**Equus caballus APRT, Adenine phosphoribosyltransferase**

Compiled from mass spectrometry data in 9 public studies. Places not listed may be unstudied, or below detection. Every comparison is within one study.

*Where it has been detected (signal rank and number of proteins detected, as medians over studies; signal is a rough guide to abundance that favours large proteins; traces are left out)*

articular cartilage; no. 140 of 3000 (1 study)
endometrium; no. 200 of 2000 (1 study)
dental pulp; no. 180 of 880 (1 study)
synovial fluid; no. 180 of 670 (1 study)
left atrium; no. 440 of 3100 (3 studies, 420 to 630)
right atrium; no. 510 of 3900 (2 studies, 500 to 520)
superficial digital flexor tendon; no. 560 of 4600 (1 study)
right ventricle; no. 620 of 4600 (1 study)
common digital extensor tendon; no. 580 of 3800 (1 study)
deep digital flexor tendon; no. 610 of 3900 (1 study)
left ventricle; no. 600 of 3600 (2 studies, 540 to 670)
myofibroblasts; no. 680 of 3200 (1 study)